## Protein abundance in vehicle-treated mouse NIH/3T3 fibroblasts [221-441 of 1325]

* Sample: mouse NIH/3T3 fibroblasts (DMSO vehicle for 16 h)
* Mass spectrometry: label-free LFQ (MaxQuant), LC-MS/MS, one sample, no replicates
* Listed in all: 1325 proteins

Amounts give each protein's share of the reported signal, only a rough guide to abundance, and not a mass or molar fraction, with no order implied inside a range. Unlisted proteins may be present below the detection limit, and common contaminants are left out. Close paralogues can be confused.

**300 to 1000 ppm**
* Ablim1
* Abracl
* Acat1
* Acp1
* Actr2
* Adh5
* Adss2
* Ak2
* Akr1a1
* Anp32a
* Anp32e
* Anxa4
* Arpc2
* Arpc3
* Atox1
* Blmh
* Blvrb
* Btf3
* Cap1
* Capg
* Caprin1
* Capza2
* Capzb
* Cbr1
* Cbx3
* Cltc
* Col1a1
* Col1a2
* Crabp1
* Ctsd
* Cttn
* Dbi
* Dctn2
* Ddx39b
* Dld
* Dut
* Eif1/Eif1b
* Eif2s3x/Eif2s3y
* Eif3b
* Eif3f
* Eif4b
* Eif4h
* Eif6
* Elob
* Eprs1
* Erh
* Etfa
* Fh
* Fkbp3
* G3bp1
* G6pdx
* Gars1
* Glrx3
* Glud1
* Got2
* Gspt1
* H1-5
* H2az2/H2az1
* Hdgf
* Hmgcs1
* Hprt1
* Hsph1
* Hyou1
* Ide
* Idh1
* Idh3a
* Idi1
* Khsrp
* Kpnb1
* Lap3
* Lasp1
* Lrpprc
* Map4
* Mapre1
* Mat2a
* Mcm6
* Mdh1
* Mif
* Mt1
* Mthfd1
* Mtpn
* Nars1
* Nedd4
* Npepps
* Nsfl1c
* Nsun2
* Nutf2
* Oat
* Ogdh
* Ola1
* Oxct1
* Park7
* Pcbp1
* Pdia4
* Pdlim1
* Pdlim5
* Pfas
* Pgm1
* Phgdh
* Plec
* Pls3
* Ppib
* Ppid
* Ppp1ca
* Ppp2r1a
* Prdx3
* Prdx5
* Prps1
* Psma2
* Psmb2
* Psmb3
* Psmb4
* Psmb6
* Psmb7
* Psmc2
* Psmc3
* Psmc6
* Psmd1
* Psmd11
* Psmd12
* Psmd13
* Psmd2
* Psmd6
* Psmd7
* Ptgr1
* Rac1/Rac3
* Rad23b
* Rars1
* Rcc2
* Rdx
* Rhoa
* Rpl10/Rpl10l
* Rpl10a
* Rpl12
* Rpl13
* Rpl14
* Rpl18
* Rpl18a
* Rpl19
* Rpl22
* Rpl23a
* Rpl24
* Rpl26
* Rpl27
* Rpl27a
* Rpl28
* Rpl30
* Rpl31
* Rpl32
* Rpl35
* Rpl6
* Rpl9
* Rps10
* Rps11
* Rps14
* Rps18
* Rps20
* Rps23
* Rps25
* Sae1
* Septin7
* Serbp1
* Sf3b3
* Shmt1
* Snrpd1
* Snrpd2
* Sod1
* Srm
* Srrm2
* Srsf2
* Srsf3
* Strap
* Sub1
* Sumo2
* Syncrip
* Tcea1
* Tln1
* Tmsb10
* Tpp2
* Tubb4b
* Tubb6
* Uap1l1
* Ube2i
* Ube2l3
* Vps35
* Wdr1
* Ywhah
* Zyx

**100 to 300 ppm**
* Akr1b8
* Atp6v1a
* Ca13
* Cmpk1
* Cnbp
* Cnn2
* Cnn3
* Cops4
* Ctps1
* Ctsb
* Dars1
* Dynll1
* Eif3j2/Eif3j1
* Etfb
* Gart
* Gstp1
* Hsd17b10
* Mcm4
* Mydgf
* Nup62
* Pdcd5
* Psmc1
* Rbbp7
* Rpl13a
* Rpl21
* Rplp0
* Rps24
* Rps6
* Rps9
* Septin11
* Srsf1
* Txndc17
* Xpnpep1